== SVL3 – Styryl dye vacuolar localization protein 3, Saccharomyces cerevisiae ==

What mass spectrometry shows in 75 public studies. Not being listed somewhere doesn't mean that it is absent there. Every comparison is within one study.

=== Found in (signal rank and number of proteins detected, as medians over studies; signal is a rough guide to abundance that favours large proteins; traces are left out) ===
* cultured cells; #1200 of 3300 (66 studies, middle half 970 to 1500)
* colonies; #1500 of 2500 (1 study)

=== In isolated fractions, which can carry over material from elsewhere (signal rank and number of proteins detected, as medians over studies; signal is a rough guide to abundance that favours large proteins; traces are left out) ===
* cultured cells, crude membranes; #500 of 3500 (1 study)
* cultured cells, insoluble fraction; #900 of 3200 (1 study)

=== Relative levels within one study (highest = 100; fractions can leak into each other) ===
* fractions of cultured cells: crude membranes 100, ER membranes, Rtn1 immunoisolation 78, whole 67, carbonate-washed membranes 49
* fractions of cultured cells: 30 kDa filter retentate 100, 50 kDa filter retentate 28, 100 kDa filter retentate 13

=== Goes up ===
* nitrogen limitation (C/N 30) vs carbon limitation, in Saccharomyces cerevisiae chemostat cultures at dilution rate 0.2 per hour: 2.3x (n=2)
* nitrogen limitation (C/N 50) vs carbon limitation, in Saccharomyces cerevisiae chemostat cultures at dilution rate 0.2 per hour: 3.3x (n=2)
* nitrogen limitation (C/N 115) vs carbon limitation, in Saccharomyces cerevisiae chemostat cultures at dilution rate 0.2 per hour: 3.2x (n=2)
* 37 °C vs 23 °C in wild type, in mitochondria isolated from Saccharomyces cerevisiae YPH499 cells: 2.6x (n=4)

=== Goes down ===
* ethanol vs glucose as carbon source, wild type, in Saccharomyces cerevisiae cells: 1.6x (n=4)

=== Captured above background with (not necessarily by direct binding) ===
* Pab1-TAP pull-down vs total extract, in TAP-tag purifications from Saccharomyces cerevisiae cells vs total protein extract of Saccharomyces cerevisiae cells: 4.7x (n=3)

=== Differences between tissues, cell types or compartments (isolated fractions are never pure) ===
* pellet vs supernatant fraction, unstressed, in high-speed sedimentation fractions of cross-linked lysate of Saccharomyces cerevisiae cells expressing Myc-tagged Tpk3: 2.8x higher (n=3)
* Elo3-isolated ER membranes vs whole cell lysate, in Saccharomyces cerevisiae cells expressing Elo3 bait grown in SCD complete medium: 1.7x lower (n=3)

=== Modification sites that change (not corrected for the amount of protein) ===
* S471 phosphorylation (Q03088): nitrogen starvation vs exponential growth, wild type, in Saccharomyces cerevisiae wild-type cells grown in synthetic dextrose complete medium: 1.7x lower (n=6)
* S471 phosphorylation (Q03088): starvation vs exponential growth, in Saccharomyces cerevisiae BY4741 cells: 13x lower (n=2)
* S475 phosphorylation (Q03088): nitrogen starvation vs exponential growth, wild type, in Saccharomyces cerevisiae wild-type cells grown in synthetic dextrose complete medium: 4.4x higher (n=6)
* S488 phosphorylation (Q03088): nitrogen starvation vs exponential growth, wild type, in Saccharomyces cerevisiae wild-type cells grown in synthetic dextrose complete medium: 1.9x lower (n=6)
* S488 phosphorylation (Q03088): starvation vs exponential growth, in Saccharomyces cerevisiae BY4741 cells: quantified only in Exponential (n=2)
* S491 phosphorylation (Q03088): nitrogen starvation vs exponential growth, wild type, in Saccharomyces cerevisiae wild-type cells grown in synthetic dextrose complete medium: 1.6x lower (n=6)
* S491 phosphorylation (Q03088): starvation vs exponential growth, in Saccharomyces cerevisiae BY4741 cells: quantified only in Exponential (n=2)
* S494 phosphorylation (Q03088): nitrogen starvation vs exponential growth, wild type, in Saccharomyces cerevisiae wild-type cells grown in synthetic dextrose complete medium: 1.5x lower (n=6)
* S551 phosphorylation (Q03088): 8 days of starvation vs exponential growth, both untreated, in Saccharomyces cerevisiae cells grown in SD medium: 2x lower (n=3)
* S551 phosphorylation (Q03088): heat shock vs exponential growth, both untreated, in Saccharomyces cerevisiae cells grown in SD medium: 3.5x lower (n=3)
* S662 phosphorylation (Q03088): 8 days of starvation vs exponential growth, both untreated, in Saccharomyces cerevisiae cells grown in SD medium: 17x lower (n=3)
* S662 phosphorylation (Q03088): heat shock vs exponential growth, both untreated, in Saccharomyces cerevisiae cells grown in SD medium: 18x lower (n=3)
* S667 phosphorylation (Q03088): heat shock vs exponential growth, both untreated, in Saccharomyces cerevisiae cells grown in SD medium: quantified only in exponential untreated (n=3)
* S676 phosphorylation (Q03088): nitrogen starvation vs exponential growth, wild type, in Saccharomyces cerevisiae wild-type cells grown in synthetic dextrose complete medium: 1.5x lower (n=6)
* S714 phosphorylation (Q03088): rim15 deletion vs wild type, both treated with rapamycin for 1 h, in Saccharomyces cerevisiae cells grown in synthetic dextrose complete medium: 2.2x lower (n=3)
* S795 phosphorylation (Q03088): nitrogen starvation vs exponential growth, wild type, in Saccharomyces cerevisiae wild-type cells grown in synthetic dextrose complete medium: 2.1x higher (n=6)
* T452 phosphorylation (Q03088): nocodazole mitotic arrest (90 min) vs early S-phase (30 min) after release from G1, in W303 Saccharomyces cerevisiae cells synchronized in G1 with alpha factor and released: 2.5x lower (n=3)
* T452 phosphorylation (Q03088): nitrogen starvation vs exponential growth, wild type, in Saccharomyces cerevisiae wild-type cells grown in synthetic dextrose complete medium: 2.2x lower (n=6)
* T694 phosphorylation (Q03088): nitrogen starvation vs exponential growth, wild type, in Saccharomyces cerevisiae wild-type cells grown in synthetic dextrose complete medium: 2.5x lower (n=6)
* T717 phosphorylation (Q03088): rim15 deletion vs wild type, both treated with rapamycin for 1 h, in Saccharomyces cerevisiae cells grown in synthetic dextrose complete medium: 2.2x lower (n=3)